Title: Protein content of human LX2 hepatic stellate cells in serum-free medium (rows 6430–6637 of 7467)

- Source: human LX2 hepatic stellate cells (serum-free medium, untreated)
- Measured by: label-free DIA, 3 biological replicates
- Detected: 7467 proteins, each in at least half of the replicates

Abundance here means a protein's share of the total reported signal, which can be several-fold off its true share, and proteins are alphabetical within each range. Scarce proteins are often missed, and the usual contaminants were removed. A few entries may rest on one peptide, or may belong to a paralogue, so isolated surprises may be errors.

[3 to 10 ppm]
- Lysosomal cobalamin transporter ABCD4 (ABCD4)
- Monoacylglycerol lipase ABHD6 (ABHD6)
- Lysophosphatidic acid phosphatase type 6 (ACP6)
- 1-acyl-sn-glycerol-3-phosphate acyltransferase delta (AGPAT4)
- Adherens junction-associated protein 1 (AJAP1)
- Dolichyl pyrophosphate Man9GlcNAc2 alpha-1,3-glucosyltransferase (ALG6)
- Activating molecule in BECN1-regulated autophagy protein 1 (AMBRA1)
- Anaphase-promoting complex subunit 11 (ANAPC11)
- Ankyrin repeat domain-containing protein 16 (ANKRD16)
- Ankyrin repeat domain-containing protein 26 (ANKRD26)
- Aminopeptidase N (ANPEP)
- AP-1 complex-associated regulatory protein (AP1AR)
- AP-4 complex subunit mu-1 (AP4M1)
- Aprataxin (APTX)
- Rho GTPase-activating protein 39 (ARHGAP39)
- Rho guanine nucleotide exchange factor 16 (ARHGEF16)
- ADP-ribosylation factor-like protein 3 (ARL3)
- ADP-ribosylation factor-like protein 5B (ARL5B)
- Armadillo repeat-containing protein 5 (ARMC5)
- Armadillo repeat-containing X-linked protein 2 (ARMCX2)
- Arylsulfatase B (ARSB)
- Cyclic AMP-dependent transcription factor ATF-6 alpha (ATF6)
- Cyclic AMP-dependent transcription factor ATF-6 beta (ATF6B)
- Cysteine protease ATG4C (ATG4C)
- BTB/POZ domain-containing protein 10 (BTBD10)
- Nuclear nucleic acid-binding protein C1D (C1D)
- Uncharacterized protein C6orf132 (C6orf132)
- Calmodulin-lysine N-methyltransferase (CAMKMT)
- CCN family member 3 (CCN3)
- Cyclin-K (CCNK)
- Serine-rich coiled-coil domain-containing protein 2 (CCSER2)
- Cell division cycle 7-related protein kinase (CDC7)
- Cell division cycle-associated 7-like protein (CDCA7L)
- Centrosomal protein of 78 kDa (CEP78)
- Cilia- and flagella-associated protein 36 (CFAP36)
- Choline kinase alpha (CHKA)
- Chondroitin sulfate synthase 2 (CHPF)
- Carbohydrate sulfotransferase 7 (CHST7)
- Collagen alpha-1(VIII) chain (COL8A1)
- Copine-2 (CPNE2)
- Cyclic AMP-responsive element-binding protein 3-like protein 1 (CREB3L1)
- Transcriptional repressor CTCF (CTCF)
- mRNA-decapping enzyme 1B (DCP1B)
- ATP-dependent RNA helicase DDX55 (DDX55)
- Probable ATP-dependent RNA helicase DDX59 (DDX59)
- C-myc promoter-binding protein (DENND4A)
- DNA fragmentation factor subunit beta (DFFB)
- Dystrophia myotonica WD repeat-containing protein (DMWD)
- DnaJ homolog subfamily A member 4 (DNAJA4)
- Deoxynucleotidyltransferase terminal-interacting protein 1 (DNTTIP1)
- Dedicator of cytokinesis protein 4 (DOCK4)
- Dolichol kinase (DOLK)
- Cell adhesion molecule DSCAML1 (DSCAML1)
- Dystrobrevin alpha (DTNA)
- Ephrin-B1 (EFNB1)
- Probable RNA-binding protein EIF1AD (EIF1AD)
- ETS-related transcription factor Elf-2 (ELF2)
- Bis(5'-adenosyl)-triphosphatase ENPP4 (ENPP4)
- Epithelial-stromal interaction protein 1 (EPSTI1)
- Nuclease EXOG, mitochondrial (EXOG)
- Proteinase-activated receptor 1 (F2R)
- Protein FAM117A (FAM117A)
- Protein FAM219A (FAM219A)
- Fanconi anemia group A protein (FANCA)
- Fanconi anemia group E protein (FANCE)
- Prolyl endopeptidase FAP (FAP)
- Protocadherin Fat 4 (FAT4)
- F-box only protein 42 (FBXO42)
- FK506-binding protein-like (FKBPL)
- Fibroblast growth factor receptor substrate 2 (FRS2)
- UAP56-interacting factor (FYTTD1)
- Putative glutathione hydrolase 3 proenzyme (GGT3P)
- Lactoylglutathione lyase (GLO1)
- Guanine nucleotide-binding protein subunit beta-like protein 1 (GNB1L)
- Guanine nucleotide-binding protein subunit beta-5 (GNB5)
- Golgi reassembly-stacking protein 1 (GORASP1)
- G patch domain-containing protein 11 (GPATCH11)
- GRAM domain-containing protein 2B (GRAMD2B)
- Serine/threonine-protein kinase haspin (HASPIN)
- Histone deacetylase 4 (HDAC4)
- Headcase protein homolog (HECA)
- Histamine H1 receptor (HRH1)
- Intraflagellar transport protein 43 homolog (IFT43)
- Inositol monophosphatase 2 (IMPA2)
- Integrin beta-1-binding protein 1 (ITGB1BP1)
- Katanin p60 ATPase-containing subunit A1 (KATNA1)
- Ketohexokinase (KHK)
- Kelch-like protein 9 (KLHL9)
- KICSTOR complex protein kaptin (KPTN)
- Limb region 1 protein homolog (LMBR1)
- Leucine-rich repeats and immunoglobulin-like domains protein 1 (LRIG1)
- Leucine-rich repeat-containing protein 14 (LRRC14)
- Leucine-rich repeat-containing protein 20 (LRRC20)
- Mastermind-like protein 2 (MAML2)
- Membrane-bound transcription factor site-1 protease (MBTPS1)
- DNA helicase MCM8 (MCM8)
- Mediator of RNA polymerase II transcription subunit 11 (MED11)
- Mediator of RNA polymerase II transcription subunit 13-like (MED13L)
- Major facilitator superfamily domain-containing protein 9 (MFSD9)
- Mitoguardin 2 (MIGA2)
- Protein MMS22-like (MMS22L)
- Molybdenum cofactor biosynthesis protein 1 (MOCS1)
- ATP synthase F(0) complex subunit a (MT-ATP6)
- ATP synthase F(0) complex subunit 8 (MT-ATP8)
- Metal regulatory transcription factor 1 (MTF1)
- Myelin regulatory factor (MYRF)
- Nuclear receptor coactivator 6 (NCOA6)
- Actin remodeling regulator NHS (NHS)
- NACHT, LRR and PYD domains-containing protein 1 (NLRP1)
- Nucleolar protein 11 (NOL11)
- Polynucleotide 5'-hydroxyl-kinase NOL9 (NOL9)
- Protein NPAT (NPAT)
- Atrial natriuretic peptide receptor 3 (NPR3)
- Nuclear exosome regulator NRDE2 (NRDE2)
- 7-methylguanosine phosphate-specific 5'-nucleotidase (NT5C3B)
- 2'-5'-oligoadenylate synthase-like protein (OASL)
- Opioid growth factor receptor-like protein 1 (OGFRL1)
- Oxysterol-binding protein 2 (OSBP2)
- Oxidative stress-responsive serine-rich protein 1 (OSER1)
- P2X purinoceptor 4 (P2RX4)
- Poly [ADP-ribose] polymerase 2 (PARP2)
- Protocadherin beta-13 (PCDHB13)
- Pecanex-like protein 3 (PCNX3)
- Proprotein convertase subtilisin/kexin type 9 (PCSK9)
- Programmed cell death protein 7 (PDCD7)
- [Pyruvate dehydrogenase (acetyl-transferring)] kinase isozyme 1, mitochondrial (PDK1)
- PH domain leucine-rich repeat-containing protein phosphatase 2 (PHLPP2)
- GPI ethanolamine phosphate transferase 1 (PIGN)
- Phosphatidylinositol 4,5-bisphosphate 3-kinase catalytic subunit beta isoform (PIK3CB)
- 1-phosphatidylinositol 4,5-bisphosphate phosphodiesterase beta-4 (PLCB4)
- Pleckstrin homology domain-containing family A member 3 (PLEKHA3)
- Pleckstrin homology domain-containing family O member 1 (PLEKHO1)
- Protein phosphatase 1 regulatory subunit 37 (PPP1R37)
- Serine/threonine-protein kinase D3 (PRKD3)
- 2-phosphoxylose phosphatase 1 (PXYLP1)
- R3H domain-containing protein 2 (R3HDM2)
- DNA repair protein RAD51 homolog 4 (RAD51D)
- Ral GTPase-activating protein subunit alpha-1 (RALGAPA1)
- Reticulophagy regulator 1 (RETREG1)
- Rhomboid domain-containing protein 3 (RHBDD3)
- Guanine nucleotide exchange factor subunit RIC1 (RIC1)
- Ribonuclease H1 (RNASEH1)
- E3 ubiquitin-protein ligase RNF123 (RNF123)
- E3 ubiquitin-protein ligase RNF4 (RNF4)
- Protein rogdi homolog (ROGDI)
- Inactive tyrosine-protein kinase transmembrane receptor ROR1 (ROR1)
- Putative RNA polymerase II subunit B1 CTD phosphatase RPAP2 (RPAP2)
- RRP15-like protein (RRP15)
- Run domain Beclin-1-interacting and cysteine-rich domain-containing protein (RUBCN)
- Syndecan-2 (SDC2)
- Succinate dehydrogenase [ubiquinone] cytochrome b small subunit, mitochondrial (SDHD)
- Semaphorin-4B (SEMA4B)
- Semaphorin-4C (SEMA4C)
- Phosphatidylcholine:ceramide cholinephosphotransferase 1 (SGMS1)
- Phosphatidylcholine:ceramide cholinephosphotransferase 2 (SGMS2)
- SH3 domain-binding protein 5-like (SH3BP5L)
- Protein Shroom3 (SHROOM3)
- Solute carrier family 23 member 2 (SLC23A2)
- Proton myo-inositol cotransporter (SLC2A13)
- Zinc transporter ZIP9 (SLC39A9)
- Mothers against decapentaplegic homolog 1 (SMAD1)
- E3 ubiquitin-protein ligase SMURF1 (SMURF1)
- Son of sevenless homolog 2 (SOS2)
- Sp110 nuclear body protein (SP110)
- Transcription factor Sp3 (SP3)
- Spermatogenesis-associated protein 2 (SPATA2)
- Serine/arginine-rich splicing factor 4 (SRSF4)
- Translocon-associated protein subunit gamma (SSR3)
- Serine/threonine-protein kinase 38-like (STK38L)
- SUN domain-containing ossification factor (SUCO)
- Suppressor of fused homolog (SUFU)
- Transcription initiation factor TFIID subunit 4 (TAF4)
- TAF5-like RNA polymerase II p300/CBP-associated factor-associated factor 65 kDa subunit 5L (TAF5L)
- TBC1 domain family member 9 (TBC1D9)
- Transcription factor 19 (TCF19)
- Transcription factor 20 (TCF20)
- Testis development-related protein (TDRP)
- Rho guanine nucleotide exchange factor TIAM1 (TIAM1)
- Transmembrane protein 255A (TMEM255A)
- Transmembrane protein 39B (TMEM39B)
- Tropomodulin-2 (TMOD2)
- Tumor necrosis factor receptor superfamily member 10B (TNFRSF10B)
- TNFAIP3-interacting protein 2 (TNIP2)
- Trinucleotide repeat-containing gene 6C protein (TNRC6C)
- TRAF3-interacting protein 1 (TRAF3IP1)
- tRNA 2'-phosphotransferase 1 (TRPT1)
- Ubiquitin-conjugating enzyme E2 G1 (UBE2G1)
- RING finger protein 37 (UBOX5)
- Serine/threonine-protein kinase ULK1 (ULK1)
- Regulator of nonsense transcripts 3A (UPF3A)
- Ubiquitin carboxyl-terminal hydrolase 38 (USP38)
- Ubiquitin carboxyl-terminal hydrolase 54 (USP54)
- UV-stimulated scaffold protein A (UVSSA)
- Vacuolar protein sorting-associated protein 8 homolog (VPS8)
- Xylulose kinase (XYLB)
- Protein YAE1 homolog (YAE1)
- Zinc finger and BTB domain-containing protein 1 (ZBTB1)
- Zinc finger CCCH domain-containing protein 11A (ZC3H11A)
- AN1-type zinc finger protein 2B (ZFAND2B)
- Zinc finger protein with KRAB and SCAN domains 1 (ZKSCAN1)
- E3 SUMO-protein ligase ZNF451 (ZNF451)
- Zinc finger protein 511 (ZNF511)
- Zinc finger protein 592 (ZNF592)
- Zinc finger protein 655 (ZNF655)
- Zinc finger protein 668 (ZNF668)
- Zinc finger protein 768 (ZNF768)
- Zinc finger protein 830 (ZNF830)
- Box C/D snoRNA protein 1 (ZNHIT6)